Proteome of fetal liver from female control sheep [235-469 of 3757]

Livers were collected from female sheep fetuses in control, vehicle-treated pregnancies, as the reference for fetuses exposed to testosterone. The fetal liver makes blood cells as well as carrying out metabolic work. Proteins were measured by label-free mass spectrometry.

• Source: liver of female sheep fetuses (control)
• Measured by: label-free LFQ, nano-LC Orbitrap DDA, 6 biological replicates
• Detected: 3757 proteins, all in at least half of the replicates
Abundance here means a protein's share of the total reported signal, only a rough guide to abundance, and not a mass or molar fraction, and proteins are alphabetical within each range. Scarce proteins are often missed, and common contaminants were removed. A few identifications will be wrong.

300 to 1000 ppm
A0A287AFJ8 (Glutamate dehydrogenase) from Sus scrofa; A2M (Alpha-2-macroglobulin) from Ovis aries; AASS (Aminoadipate-semialdehyde synthase) from Ovis aries; ABHD14B (Putative protein-lysine deacylase ABHD14B) from Bos taurus; ACAD10 (Acyl-CoA dehydrogenase family member 10) from Ovis aries; ACADM (Medium-chain specific acyl-CoA dehydrogenase, mitochondrial) from Bos taurus; ACADS (Short-chain-specific acyl-CoA dehydrogenase, mitochondrial) from Bos taurus; ACSS3 (Acyl-CoA synthetase short chain family member 3) from Ovis aries; ACTN1 (Alpha-actinin-1) from Bos taurus; ACTR3 (Actin-related protein 3) from Bos taurus; ACY1 (Uncharacterized protein) from Bos taurus; ADK (Adenosine kinase) from Ovis aries; AGMAT (Agmatinase) from Bos taurus; AGXT2 (Alanine--glyoxylate aminotransferase 2) from Ovis aries; AIFM1 (Apoptosis inducing factor mitochondria associated 1) from Ovis aries; AKR1B1 (Uncharacterized protein) from Capra hircus; ALDH18A1 (Delta-1-pyrroline-5-carboxylate synthase) from Bos taurus; ALDH1L1 (10-formyltetrahydrofolate dehydrogenase) from Bos taurus; ALDH3A2 (Aldehyde dehydrogenase) from Ovis aries; ALDH4A1 (Delta-1-pyrroline-5-carboxylate dehydrogenase, mitochondrial) from Bos taurus; ANK1 (Ankyrin 1) from Ovis aries; ANP32B (Acidic leucine-rich nuclear phosphoprotein 32 family member B) from Ovis aries; ANXA1 (Annexin) from Ovis aries; AP2B1 (AP-2 complex subunit beta) from Bos taurus; APOA1 (Apolipoprotein A-I) from Bos taurus; ATOX1 (Copper transport protein ATOX1) from Ovis aries; ATP5F1C (ATP synthase F(1) complex subunit gamma, mitochondrial) from Bos taurus; ATP5PD (ATP synthase peripheral stalk subunit d, mitochondrial) from Bos taurus.
ATP5PO (ATP synthase peripheral stalk subunit OSCP, mitochondrial) from Bos taurus; C11orf54 (Ester hydrolase C11orf54 homolog) from Bos taurus; C1QBP (Complement component 1 Q subcomponent-binding protein, mitochondrial) from Bos taurus; C21orf33 (Chromosome 21 open reading frame 33) from Ovis aries; CA2 (Carbonic anhydrase 2) from Ovis aries; CALU (Calumenin) from Bos taurus; CARHSP1 (Calcium regulated heat stable protein 1) from Bos taurus; CBS (Cystathionine beta-synthase) from Bos taurus; CCT2 (Uncharacterized protein) from Ovis aries; CCT6A (T-complex protein 1 subunit zeta) from Bos taurus; CCT7 (T-complex protein 1 subunit eta) from Bos taurus; CMBL (Uncharacterized protein) from Ovis aries; COPA (Coatomer subunit alpha) from Bos taurus; COPB1 (Coatomer subunit beta) from Sus scrofa; COPG1 (Coatomer subunit gamma-1) from Bos taurus; COX6A1 (Cytochrome c oxidase subunit 6A1, mitochondrial) from Bos taurus; CPOX (Coproporphyrinogen oxidase) from Bos taurus; CPS1 (Carbamoyl-phosphate synthase 1) from Sus scrofa; CPT2 (Carnitine palmitoyltransferase 2) from Equus caballus; CRYZ (Crystallin zeta) from Ovis aries; CTNNA1 (Catenin alpha 1) from Ovis aries; CTSD (Cathepsin D) from Capra hircus; CYB5B (Cytochrome b5 type B) from Ovis aries; CYC1 (Cytochrome c1, heme protein, mitochondrial) from Bos taurus; DDT (D-dopachrome decarboxylase) from Bos taurus; DDX17 (DEAD-box helicase 17) from Sus scrofa; DDX39B (Spliceosome RNA helicase DDX39B) from Bos taurus; DHX9 (ATP-dependent RNA helicase A) from Bos taurus.
DPYD (Dihydropyrimidine dehydrogenase) from Ovis aries; eef1d (Eukaryotic translation elongation factor 1 delta transcript variant 2) from Bos taurus; EIF4G1 (Eukaryotic translation initiation factor 4 gamma 1) from Ovis aries; EPRS (Glutamyl-prolyl-tRNA synthetase) from Ovis aries; ERAF (Alpha hemoglobin stabilizing protein) from Ovis aries; ERP44 (Endoplasmic reticulum resident protein 44) from Bos taurus; ETFA (Electron transfer flavoprotein subunit alpha, mitochondrial) from Bos taurus; ETFB (Electron transfer flavoprotein subunit beta) from Bos taurus; ETHE1 (Persulfide dioxygenase ETHE1, mitochondrial) from Bos taurus; FAHD2A (Uncharacterized protein) from Ovis aries; FH (Fumarate hydratase, mitochondrial) from Sus scrofa; FKBP4 (Peptidylprolyl isomerase) from Ovis aries; FLNA (Filamin A) from Ovis aries; FTCD (Formimidoyltransferase cyclodeaminase) from Ovis aries; GAMT (Guanidinoacetate N-methyltransferase) from Bos taurus; GCDH (Glutaryl-CoA dehydrogenase) from Ovis aries; GFPT1 (GFPT1 protein) from Bos taurus; GLO1 (Lactoylglutathione lyase) from Bos taurus; GNE (Glucosamine (UDP-N-acetyl)-2-epimerase/N-acetylmannosamine kinase) from Bos taurus; GPD1 (Glycerol-3-phosphate dehydrogenase [NAD(+)], cytoplasmic) from Bos taurus; GPI (Glucose-6-phosphate isomerase) from Ovis aries; GSTK1 (Glutathione S-transferase kappa) from Ovis aries; GSTM2 (Uncharacterized protein) from Bos taurus; H1-2 (Histone H1.2) from Bos taurus; H2AZ2/H2AZ1 (Histone H2A.V) from Ovis aries; HADH (Hydroxyacyl-CoA dehydrogenase) from Ovis aries; HBB (Hemoglobin subunit beta) from Ovis aries; HBBA (Beta-A globin chain) from Ovis aries.
HDLBP (High density lipoprotein binding protein) from Ovis aries; HIBADH (3-hydroxyisobutyrate dehydrogenase, mitochondrial) from Bos taurus; HIBCH (3-hydroxyisobutyryl-CoA hydrolase, mitochondrial) from Ovis aries; HINT1 (Adenosine 5'-monophosphoramidase HINT1) from Bos taurus; HKDC1 (Hexokinase domain containing 1) from Ovis aries; HNRNPA1 (Heterogeneous nuclear ribonucleoprotein A1) from Bos taurus; HNRNPF (Heterogeneous nuclear ribonucleoprotein F) from Bos taurus; HNRPD (Heterogeneous nuclear ribonucleoprotein D) from Bos taurus; HPRT1 (Hypoxanthine-guanine phosphoribosyltransferase) from Sus scrofa; HSDL2 (Hydroxysteroid dehydrogenase like 2) from Ovis aries; HYOU1 (Hypoxia up-regulated 1) from Ovis aries; IDH2 (Isocitrate dehydrogenase [NADP], mitochondrial) from Bos taurus; KPNB1 (Karyopherin subunit beta 1) from Bos taurus; KRT19 (Keratin, type I cytoskeletal 19) from Bos taurus; LAP3 (Leucine aminopeptidase 3) from Ovis aries; LMNA (Lamin A/C) from Ovis aries; LOC100158003 (Tubulin alpha chain) from Sus scrofa; LOC101102605 (Nucleophosmin) from Sus scrofa; LOC101109212 (60S ribosomal protein L6) from Ovis aries; LOC101114075 (Sulfotransferase) from Ovis aries; LOC105611550 (Uncharacterized protein) from Ovis aries; LONP1 (Lon protease homolog, mitochondrial) from Ovis aries; MATR3 (Uncharacterized protein) from Sus scrofa; MCM4 (DNA helicase) from Ovis aries; MPST (Sulfurtransferase) from Bos taurus; MSN (Moesin) from Ovis aries; MUT (Methylmalonyl-CoA mutase) from Bos taurus; MYH10 (Myosin heavy chain 10) from Ovis aries.
MYL6 (Myosin light polypeptide 6) from Bos taurus; MYL9 (Myosin regulatory light polypeptide 9) from Bos taurus; NADK2 (NAD kinase 2, mitochondrial) from Bos taurus; NDUFS1 (NADH:ubiquinone oxidoreductase core subunit S1) from Ovis aries; PABPC1 (Polyadenylate-binding protein 1) from Bos taurus; PAH (Phenylalanine hydroxylase) from Ovis aries; PARK7 (Parkinson disease protein 7 homolog) from Bos taurus; PCBD1 (Pterin-4-alpha-carbinolamine dehydratase) from Bos taurus; PCBP2 (Uncharacterized protein) from Sus scrofa; PEG10 (Uncharacterized protein) from Bos taurus; PF4 (Platelet factor 4) from Ovis aries; PGFSL2 (Prostaglandin F synthase-like2 protein) from Bos taurus; PGM1 (Phosphoglucomutase-1) from Bos taurus; PKLR (Pyruvate kinase) from Ovis aries; PLEC (Plectin) from Bos taurus; PNPO (Pyridoxamine 5-phosphate oxidase) from Ovis aries; PON3 (Paraoxonase 3) from Ovis aries; PPA1 (Inorganic pyrophosphatase) from Bos taurus; PPP2R1A (Serine/threonine-protein phosphatase 2A 65 kDa regulatory subunit A alpha isoform) from Bos taurus; PRDX4 (Peroxiredoxin 4) from Ovis aries; PRDX6 (Peroxiredoxin-6) from Bos taurus; PSMD2 (26S proteasome non-ATPase regulatory subunit 2) from Bos taurus; PSPH (Uncharacterized protein) from Ovis aries; PTBP1 (Polypyrimidine tract-binding protein 1) from Bos taurus; QDPR (Quinoid dihydropteridine reductase) from Ovis aries; RBP4 (Retinol binding protein 4) from Capra hircus; RIDA (Reactive intermediate imine deaminase A homolog) from Ovis aries; RPL10/RPL10L (Large ribosomal subunit protein uL16) from Ovis aries.
RPL12 (Large ribosomal subunit protein uL11) from Bos taurus; RPL18 (Uncharacterized protein) from Ovis aries; RPL21 (Large ribosomal subunit protein eL21) from Capra hircus; RPL22 (Large ribosomal subunit protein eL22) from Sus scrofa; RPL23 (Large ribosomal subunit protein uL14) from Bos taurus; RPL24 (Large ribosomal subunit protein eL24) from Bos taurus; RPL27 (Large ribosomal subunit protein eL27) from Bos taurus; RPL30 (Large ribosomal subunit protein eL30) from Bos taurus; RPL7 (Large ribosomal subunit protein uL30) from Bos taurus; RPL7A (Large ribosomal subunit protein eL8) from Bos taurus; RPL9 (Large ribosomal subunit protein uL6) from Bos taurus; RPN1 (Dolichyl-diphosphooligosaccharide--protein glycosyltransferase subunit 1) from Bos taurus; RPN2 (Ribophorin II) from Ovis aries; RPS11 (Small ribosomal subunit protein uS17) from Bos taurus; RPS12 (Small ribosomal subunit protein eS12) from Bos taurus; RPS13 (Small ribosomal subunit protein uS15) from Bos taurus; RPS15A (Small ribosomal subunit protein uS8) from Bos taurus; RPS16 (Small ribosomal subunit protein uS9) from Bos taurus; RPS2 (Small ribosomal subunit protein uS5) from Bos taurus; RPS4 (Small ribosomal subunit protein eS4) from Bos taurus; RPS5 (Small ribosomal subunit protein uS7) from Bos taurus; RPS6 (Small ribosomal subunit protein eS6) from Bos taurus; SARS (Seryl-tRNA synthetase) from Ovis aries; SDHB (Succinate dehydrogenase [ubiquinone] iron-sulfur subunit, mitochondrial) from Bos taurus; SEC31A (SEC31 homolog A, COPII coat complex component) from Ovis aries; SELENBP1 (Selenium binding protein 1) from Ovis aries; SERPINH1 (Serpin H1) from Bos taurus; SHMT1 (Serine hydroxymethyltransferase, cytosolic) from Ovis aries.
SLC4A1 (Anion exchange protein) from Ovis aries; SOD2 (Superoxide dismutase [Mn], mitochondrial) from Bos taurus; SPTA1 (Spectrin alpha, erythrocytic 1) from Ovis aries; SRR (Serine racemase) from Bos taurus; ST13 (Heat shock 70kD protein binding protein) from Bos taurus; SUCLG1 (Succinate--CoA ligase) from Ovis aries; SUCLG2 (Succinate--CoA ligase) from Ovis aries; TARS (Threonyl-tRNA synthetase) from Ovis aries; TCP1 (T-complex 1) from Equus caballus; TGM2 (Transglutaminase 2) from Ovis aries; TPM3 (Tropomyosin alpha-3 chain) from Bos taurus; TXNDC17 (Thioredoxin domain containing 17) from Ovis aries; UQCRC1 (Cytochrome b-c1 complex subunit 1, mitochondrial) from Bos taurus; UROC1 (Urocanate hydratase 1) from Bos taurus; UROD (Uroporphyrinogen decarboxylase) from Ovis aries; W5NZQ8 (Uncharacterized protein) from Ovis aries; W5P1S6 (Dolichyl-diphosphooligosaccharide--protein glycosyltransferase subunit 1) from Ovis aries; W5P228 (Uncharacterized protein) from Ovis aries; W5Q3C2 (Uncharacterized protein) from Ovis aries; W5Q8J3 (Uncharacterized protein) from Ovis aries; W5QAB6 (Serine--pyruvate aminotransferase) from Ovis aries; W5QAH5 (Uncharacterized protein) from Ovis aries; W5QFZ3 (T-complex protein 1 subunit delta) from Ovis aries; WDR1 (WD repeat-containing protein 1) from Bos taurus; YWHAB (14-3-3 protein beta/alpha) from Sus scrofa; YWHAQ (14-3-3 protein theta) from Bos taurus; YWHAZ (14-3-3 protein zeta/delta) from Bos taurus.

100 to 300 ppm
A0A287BNS9 (Uncharacterized protein) from Sus scrofa; ACAT2 (Acetyl-Coenzyme A acetyltransferase 2) from Bos taurus; ACSL5 (Acyl-CoA synthetase long chain family member 5) from Ovis aries; ACTR2 (Actin-related protein 2) from Bos taurus; AKR1D1 (Aldo-keto reductase family 1 member D1) from Bos taurus; ALDH1A1 (Retinal dehydrogenase 1) from Equus caballus; AMT (Aminomethyltransferase) from Ovis aries; ASGR2 (Asialoglycoprotein receptor 2) from Ovis aries; CANX (Calnexin) from Ovis aries.
CTSD (Cathepsin D) from Ovis aries; DDB1 (DNA damage-binding protein 1) from Bos taurus; GALT (Galactose-1-phosphate uridylyltransferase) from Ovis aries; H (Hemagglutinin glycoprotein) from Rinderpest virus; HACL1 (2-hydroxyacyl-CoA lyase 1) from Ovis aries; HEMGN (Hemogen) from Ovis aries; hsd20b2 (20beta-hydroxysteroid dehydrogenase type 2) from Ovis aries; LOC107131313 (Placental and ovary 20alpha hydroxysteroid dehydrogenase protein) from Bos taurus; MARC2 (Mitochondrial amidoxime reducing component 2) from Ovis aries.
MYH14 (Myosin heavy chain 14) from Ovis aries; PCNA (Proliferating cell nuclear antigen) from Bos taurus; PPP2CA/PPP2CB (Serine/threonine-protein phosphatase 2A catalytic subunit alpha isoform) from Bos taurus; PSAT1 (Phosphoserine aminotransferase) from Bos taurus; PSMA7 (Proteasome subunit alpha type-7) from Bos taurus; PSME1 (Proteasome activator complex subunit 1) from Bos taurus; RPL5 (Large ribosomal subunit protein uL18) from Bos taurus; RPS10 (Small ribosomal subunit protein eS10) from Bos taurus; SEC23A (Protein transport protein Sec23A) from Bos taurus.
SERPINC1 (Antithrombin-III) from Ovis aries; SLC25A4 (ADP/ATP translocase 1) from Bos taurus; SORD (Sorbitol dehydrogenase) from Bos taurus; SPR (Sepiapterin reductase (7,8-dihydrobiopterin:NADP+ oxidoreductase)) from Ovis aries; SPTB (Spectrin beta chain) from Ovis aries; TUBA4A (Tubulin alpha-4A chain) from Bos taurus; USO1 (USO1 vesicle transport factor) from Ovis aries; VCL (Vinculin) from Bos taurus; W5PBC0 (Uncharacterized protein) from Ovis aries.
W5PVN0 (Uncharacterized protein) from Ovis aries; W5Q7J4 (Uncharacterized protein) from Ovis aries; YWHAG (14-3-3 protein gamma) from Ovis aries; ZADH2 (Zinc binding alcohol dehydrogenase domain containing 2) from Ovis aries.